## RHTO_01603 Vacuolar transporter chaperone 4, Rhodotorula toruloides

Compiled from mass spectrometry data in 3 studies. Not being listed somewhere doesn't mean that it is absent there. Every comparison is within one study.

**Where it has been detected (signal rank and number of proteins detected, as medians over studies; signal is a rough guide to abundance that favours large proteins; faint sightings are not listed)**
  cultured cells | #1400 of 3000 (2 studies, 1200 to 1600)

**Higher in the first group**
  120 h stationary phase vs 48 h exponential phase [Rhodotorula toruloides cells grown on xylose in batch bioreactors]: 1.7-fold (n=3)
  168 h late stationary phase vs 48 h exponential phase [Rhodotorula toruloides cells grown on xylose in batch bioreactors]: 1.8-fold (n=3)
  xylose vs glucose as carbon source, exponential phase [Rhodotorula toruloides CCT 7815 cells grown in batch bioreactors in chemically defined mineral medium]: 6.5-fold (n=2)